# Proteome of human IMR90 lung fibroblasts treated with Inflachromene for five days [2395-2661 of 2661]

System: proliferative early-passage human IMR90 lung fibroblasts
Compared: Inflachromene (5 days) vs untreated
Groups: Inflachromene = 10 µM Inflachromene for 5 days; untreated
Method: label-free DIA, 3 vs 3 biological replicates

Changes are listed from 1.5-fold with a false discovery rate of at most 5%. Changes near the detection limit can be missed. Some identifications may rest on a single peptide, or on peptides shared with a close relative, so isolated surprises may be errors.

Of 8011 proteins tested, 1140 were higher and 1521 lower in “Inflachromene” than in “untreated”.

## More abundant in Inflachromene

| gene | fold | replicates agreeing | q |
| --- | --- | --- | --- |
| PCMT1 | 1.5× | 3/3 | 0.0002 |
| BTF3L4 | 1.5× | 3/3 | 0.002 |
| BCS1L | 1.5× | 3/3 | 0.0004 |
| YIF1A | 1.5× | 3/3 | 0.0002 |
| RTCA | 1.5× | 3/3 | 0.0004 |
| GALE | 1.5× | 3/3 | 0.002 |
| B3GAT3 | 1.5× | 3/3 | 0.001 |

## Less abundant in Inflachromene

| gene name | fold | replicates agreeing | q |
| --- | --- | --- | --- |
| AOC1 | 1.6× | 3/3 | 0.04 |
| SHB | 1.6× | 3/3 | 0.004 |
| AARS1 | 1.6× | 3/3 | 0.0001 |
| CADM1 | 1.6× | 3/3 | 0.002 |
| SNW1 | 1.6× | 3/3 | 0.0007 |
| PAK1 | 1.6× | 3/3 | 0.0005 |
| SPTY2D1 | 1.6× | 3/3 | 0.005 |
| PCNT | 1.6× | 3/3 | 0.001 |
| SH3BP4 | 1.6× | 3/3 | 0.0005 |
| POLR2A | 1.6× | 3/3 | 0.002 |
| CNTNAP1 | 1.6× | 3/3 | 0.0002 |
| AMPH | 1.6× | 3/3 | 0.001 |
| KEAP1 | 1.6× | 3/3 | 0.0003 |
| LUC7L | 1.6× | 3/3 | 0.001 |
| TAF12 | 1.6× | 3/3 | 0.009 |
| MEN1 | 1.6× | 3/3 | 0.008 |
| SFSWAP | 1.6× | 3/3 | 0.003 |
| CCNQ | 1.6× | 3/3 | 0.04 |
| CTPS2 | 1.6× | 3/3 | 0.0001 |
| UTP25 | 1.6× | 3/3 | 0.0003 |
| TRIM26 | 1.6× | 3/3 | 0.0005 |
| ITM2B | 1.6× | 3/3 | 0.01 |
| NCOA5 | 1.6× | 3/3 | 0.0002 |
| JUN | 1.6× | 3/3 | 0.0003 |
| ALKBH3 | 1.6× | 3/3 | 0.01 |
| DHX8 | 1.6× | 3/3 | 0.001 |
| ANKRD50 | 1.6× | 3/3 | 0.002 |
| MFAP1 | 1.6× | 3/3 | 0.002 |
| TM4SF1 | 1.6× | 3/3 | 0.001 |
| UTP14A | 1.6× | 3/3 | 0.001 |
| TJP2 | 1.6× | 3/3 | 0.0003 |
| HMGCS1 | 1.6× | 3/3 | 0.0006 |
| SFPQ | 1.6× | 3/3 | 0.004 |
| TLE1 | 1.6× | 3/3 | 0.008 |
| INTS12 | 1.6× | 3/3 | 0.01 |
| CD2BP2 | 1.6× | 3/3 | 0.002 |
| HNRNPA1 | 1.6× | 3/3 | 0.0004 |
| ZMYND8 | 1.6× | 3/3 | 0.009 |
| FBXL12 | 1.6× | 3/3 | 0.006 |
| RPS6KA1 | 1.6× | 3/3 | 0.003 |
| NSUN6 | 1.6× | 3/3 | 0.02 |
| SART1 | 1.6× | 3/3 | 0.001 |
| KIF7 | 1.6× | 3/3 | 0.001 |
| HMGB1 | 1.6× | 3/3 | 0.01 |
| ATF6 | 1.6× | 3/3 | 0.003 |
| SMTN | 1.6× | 3/3 | 0.0004 |
| TBP | 1.6× | 3/3 | 0.005 |
| GPCPD1 | 1.6× | 3/3 | 0.006 |
| YY1 | 1.6× | 3/3 | 0.006 |
| SARAF | 1.6× | 3/3 | 0.02 |
| KDM6A | 1.6× | 3/3 | 0.03 |
| JAK1 | 1.6× | 3/3 | 0.0005 |
| KIFBP | 1.6× | 3/3 | 0.0002 |
| CEP43 | 1.6× | 3/3 | 0.02 |
| MAPK8 | 1.6× | 3/3 | 0.0005 |
| ULK1 | 1.6× | 3/3 | 0.02 |
| FBLN2 | 1.6× | 3/3 | 0.009 |
| CDAN1 | 1.6× | 3/3 | 0.006 |
| TMEM214 | 1.6× | 3/3 | 0.0002 |
| PHF12 | 1.6× | 2/2 | 0.04 |
| CMSS1 | 1.6× | 3/3 | 0.005 |
| TMEM44 | 1.6× | 3/3 | 0.005 |
| HDAC4 | 1.6× | 3/3 | 0.01 |
| PRR14L | 1.6× | 3/3 | 0.04 |
| PHIP | 1.6× | 3/3 | 0.01 |
| FNBP1L | 1.6× | 3/3 | 0.002 |
| PAPOLG | 1.6× | 3/3 | 0.01 |
| PHF3 | 1.6× | 3/3 | 0.0009 |
| BGN | 1.6× | 3/3 | 0.0005 |
| TGFBR1 | 1.6× | 3/3 | 0.03 |
| TBL1X | 1.6× | 2/2 | 0.04 |
| IDH2 | 1.6× | 3/3 | 0.0003 |
| JAM2 | 1.6× | 2/2 | 0.03 |
| PAPOLA | 1.6× | 3/3 | 0.0002 |
| MXRA8 | 1.6× | 3/3 | 0.0004 |
| XRN2 | 1.6× | 3/3 | 0.0006 |
| BCAM | 1.6× | 3/3 | 0.0006 |
| BRMS1 | 1.6× | 3/3 | 0.05 |
| CCDC86 | 1.6× | 3/3 | 0.003 |
| UHMK1 | 1.6× | 3/3 | 0.04 |
| FRA10AC1 | 1.6× | 3/3 | 0.005 |
| GAS6 | 1.6× | 3/3 | 0.002 |
| ZNF629 | 1.6× | 3/3 | 0.01 |
| RSF1 | 1.6× | 3/3 | 0.004 |
| ZNHIT6 | 1.6× | 3/3 | 0.02 |
| FN3K | 1.6× | 3/3 | 0.007 |
| HEATR6 | 1.6× | 3/3 | 0.005 |
| FMNL3 | 1.6× | 3/3 | 0.0004 |
| LAS1L | 1.6× | 3/3 | 9e-05 |
| SRBD1 | 1.6× | 3/3 | 0.003 |
| SMARCA4 | 1.6× | 3/3 | 0.009 |
| OAT | 1.6× | 3/3 | 5e-05 |
| REPIN1 | 1.6× | 3/3 | 0.005 |
| FOXRED1 | 1.6× | 3/3 | 0.0009 |
| GATAD2B | 1.6× | 3/3 | 0.009 |
| DHX33 | 1.6× | 3/3 | 0.0005 |
| BRD2 | 1.6× | 3/3 | 0.007 |
| EXOSC7 | 1.6× | 3/3 | 0.001 |
| TMF1 | 1.6× | 3/3 | 0.0004 |
| FUT11 | 1.6× | 3/3 | 0.001 |
| TAF7 | 1.6× | 3/3 | 0.004 |
| CNOT6 | 1.6× | 3/3 | 0.02 |
| TERF2 | 1.6× | 3/3 | 0.003 |
| STXBP4 | 1.6× | 3/3 | 0.003 |
| OSBPL5 | 1.6× | 3/3 | 0.0005 |
| HMGCR | 1.6× | 3/3 | 0.03 |
| RAD1 | 1.6× | 3/3 | 0.002 |
| ORMDL3 | 1.6× | 2/2 | 0.008 |
| TSR1 | 1.6× | 3/3 | 0.001 |
| RASA3 | 1.6× | 3/3 | 0.0002 |
| DPYSL3 | 1.6× | 3/3 | 0.0002 |
| KNOP1 | 1.6× | 3/3 | 0.002 |
| NOL12 | 1.6× | 2/2 | 0.04 |
| SAC3D1 | 1.6× | 3/3 | 0.0003 |
| SRPRA | 1.6× | 3/3 | 0.0001 |
| NOSIP | 1.6× | 3/3 | 0.001 |
| HEPH | 1.6× | 3/3 | 0.03 |
| RBM7 | 1.6× | 3/3 | 0.002 |
| KHDRBS1 | 1.6× | 3/3 | 0.0008 |
| MORF4L2 | 1.6× | 3/3 | 0.003 |
| PLSCR1 | 1.6× | 3/3 | 0.003 |
| VANGL1 | 1.6× | 3/3 | 0.0009 |
| FUS | 1.6× | 3/3 | 0.002 |
| DGKZ | 1.6× | 3/3 | 0.007 |
| OXCT1 | 1.6× | 3/3 | 0.0001 |
| DDX10 | 1.6× | 3/3 | 0.0009 |
| TXLNG | 1.6× | 3/3 | 0.003 |
| RNF40 | 1.6× | 3/3 | 0.02 |
| SMAD3 | 1.6× | 3/3 | 0.002 |
| ZFYVE19 | 1.6× | 3/3 | 0.02 |
| MYH10 | 1.6× | 3/3 | 0.007 |
| CPSF3 | 1.6× | 3/3 | 0.0002 |
| TAF2 | 1.6× | 3/3 | 0.005 |
| EWSR1 | 1.6× | 3/3 | 0.001 |
| PTPRA | 1.6× | 3/3 | 0.01 |
| USP11 | 1.6× | 3/3 | 0.003 |
| H4C16 | 1.6× | 3/3 | 0.002 |
| GTF2B | 1.6× | 3/3 | 0.001 |
| AHDC1 | 1.6× | 3/3 | 0.01 |
| IFT122 | 1.6× | 3/3 | 0.003 |
| ZBTB33 | 1.6× | 2/2 | 0.02 |
| ACADS | 1.6× | 3/3 | 0.05 |
| TRIM47 | 1.6× | 3/3 | 0.01 |
| SRR | 1.6× | 3/3 | 0.002 |
| MT-CO2 | 1.6× | 3/3 | 0.0001 |
| UBA7 | 1.6× | 3/3 | 0.0003 |
| C9orf78 | 1.6× | 3/3 | 0.003 |
| SLC38A1 | 1.6× | 3/3 | 0.006 |
| REST | 1.6× | 2/2 | 0.05 |
| CLSTN1 | 1.6× | 3/3 | 0.002 |
| TMEM184B | 1.6× | 3/3 | 0.004 |
| HMGN2 | 1.6× | 3/3 | 0.007 |
| TCAF1 | 1.6× | 3/3 | 0.0007 |
| TARBP1 | 1.6× | 3/3 | 0.01 |
| L3MBTL2 | 1.6× | 3/3 | 0.03 |
| DHPS | 1.6× | 3/3 | 0.0003 |
| NOL9 | 1.6× | 3/3 | 0.003 |
| KIN | 1.6× | 3/3 | 0.0007 |
| RANGAP1 | 1.6× | 3/3 | 8e-05 |
| RBM15B | 1.6× | 3/3 | 0.01 |
| ARID1A | 1.6× | 3/3 | 0.007 |
| FBXO4 | 1.6× | 3/3 | 0.03 |
| CDK11B | 1.6× | 3/3 | 0.009 |
| MAP3K3 | 1.6× | 3/3 | 0.04 |
| ARAP3 | 1.6× | 3/3 | 0.0009 |
| TSPYL1 | 1.6× | 3/3 | 0.0006 |
| HUS1 | 1.6× | 3/3 | 0.007 |
| PRPF4 | 1.5× | 3/3 | 0.0004 |
| TUBGCP4 | 1.5× | 3/3 | 0.002 |
| MMACHC | 1.5× | 3/3 | 0.03 |
| ZNF609 | 1.5× | 3/3 | 0.01 |
| ATRX | 1.5× | 3/3 | 0.007 |
| DGCR8 | 1.5× | 3/3 | 0.03 |
| TAF6 | 1.5× | 3/3 | 0.004 |
| TDRD7 | 1.5× | 3/3 | 0.002 |
| RBPJ | 1.5× | 3/3 | 0.0006 |
| SESTD1 | 1.5× | 3/3 | 0.004 |
| RBMX2 | 1.5× | 3/3 | 0.03 |
| RHOBTB3 | 1.5× | 3/3 | 0.002 |
| CCNH | 1.5× | 3/3 | 0.003 |
| DTYMK | 1.5× | 3/3 | 9e-05 |
| SUMO2 | 1.5× | 3/3 | 0.05 |
| DHX35 | 1.5× | 3/3 | 0.03 |
| SMU1 | 1.5× | 3/3 | 0.0003 |
| ZFC3H1 | 1.5× | 3/3 | 0.01 |
| SERINC3 | 1.5× | 3/3 | 0.003 |
| NSMCE2 | 1.5× | 3/3 | 0.01 |
| POGLUT3 | 1.5× | 3/3 | 0.0002 |
| PRPF18 | 1.5× | 3/3 | 0.003 |
| LTV1 | 1.5× | 3/3 | 0.0003 |
| ZMYM4 | 1.5× | 3/3 | 0.007 |
| SDHA | 1.5× | 3/3 | 0.0002 |
| NUP37 | 1.5× | 3/3 | 0.002 |
| AKAP13 | 1.5× | 3/3 | 0.0005 |
| H2BC12L | 1.5× | 3/3 | 0.007 |
| GRK2 | 1.5× | 3/3 | 0.0006 |
| CTNNA1 | 1.5× | 3/3 | 0.0004 |
| RBBP5 | 1.5× | 3/3 | 0.0006 |
| LSM14B | 1.5× | 3/3 | 0.001 |
| USP36 | 1.5× | 3/3 | 0.002 |
| SUGP1 | 1.5× | 3/3 | 0.002 |
| RAVER1 | 1.5× | 3/3 | 0.005 |
| SRPX | 1.5× | 3/3 | 0.02 |
| C2CD3 | 1.5× | 3/3 | 0.04 |
| ELP5 | 1.5× | 3/3 | 0.008 |
| NRP1 | 1.5× | 3/3 | 0.002 |
| JMJD8 | 1.5× | 3/3 | 0.01 |
| MTRR | 1.5× | 3/3 | 0.01 |
| CDK14 | 1.5× | 3/3 | 0.01 |
| MAD1L1 | 1.5× | 3/3 | 0.0009 |
| TRMT13 | 1.5× | 3/3 | 0.02 |
| YEATS2 | 1.5× | 3/3 | 0.005 |
| TUBG1 | 1.5× | 3/3 | 0.0007 |
| PITPNM1 | 1.5× | 3/3 | 0.02 |
| ELAC2 | 1.5× | 3/3 | 0.001 |
| ARL6IP1 | 1.5× | 3/3 | 0.0002 |
| ASNSD1 | 1.5× | 3/3 | 0.02 |
| CSNK1G1 | 1.5× | 3/3 | 0.007 |
| TMEM104 | 1.5× | 3/3 | 0.002 |
| RNF220 | 1.5× | 3/3 | 0.005 |
| GPKOW | 1.5× | 3/3 | 0.0009 |
| PCBP1 | 1.5× | 3/3 | 0.0002 |
| C2orf69 | 1.5× | 3/3 | 0.009 |
| ECD | 1.5× | 3/3 | 0.0004 |
| EXOSC4 | 1.5× | 3/3 | 0.0004 |
| SACS | 1.5× | 3/3 | 0.0009 |
| ELOA | 1.5× | 3/3 | 0.002 |
| TOP3B | 1.5× | 3/3 | 0.007 |
| SAP30BP | 1.5× | 3/3 | 0.003 |
| MT-CO3 | 1.5× | 3/3 | 0.002 |
| PIGQ | 1.5× | 3/3 | 0.03 |
| LLPH | 1.5× | 3/3 | 0.002 |
| ZNF516 | 1.5× | 3/3 | 0.03 |
| FBXO9 | 1.5× | 3/3 | 0.008 |
| CCNT1 | 1.5× | 3/3 | 0.007 |
| UNC13B | 1.5× | 3/3 | 0.003 |
| LRRC41 | 1.5× | 3/3 | 0.004 |
| SH2D4A | 1.5× | 3/3 | 0.002 |
| HNRNPR | 1.5× | 3/3 | 0.0003 |
| OSBPL6 | 1.5× | 3/3 | 0.02 |
| GLI2 | 1.5× | 3/3 | 0.003 |
| TADA3 | 1.5× | 3/3 | 0.03 |
| NSMAF | 1.5× | 3/3 | 0.01 |
| SYDE1 | 1.5× | 3/3 | 0.004 |
| ANAPC10 | 1.5× | 3/3 | 0.04 |
| PRPF3 | 1.5× | 3/3 | 0.0008 |
| UTP3 | 1.5× | 3/3 | 0.002 |
| CMIP | 1.5× | 3/3 | 0.004 |
| ZNF791 | 1.5× | 3/3 | 0.04 |
| TMCO4 | 1.5× | 3/3 | 0.02 |
| ZC3H18 | 1.5× | 3/3 | 0.01 |
| TFIP11 | 1.5× | 3/3 | 0.005 |
| CSNK1G3 | 1.5× | 3/3 | 0.03 |
| PARP10 | 1.5× | 3/3 | 0.03 |
| ADAR | 1.5× | 3/3 | 0.0009 |
| PRORP | 1.5× | 3/3 | 0.002 |
| SPHK1 | 1.5× | 3/3 | 0.005 |
| OGT | 1.5× | 3/3 | 0.002 |
| ZFYVE26 | 1.5× | 3/3 | 0.02 |
| NHERF1 | 1.5× | 3/3 | 0.0002 |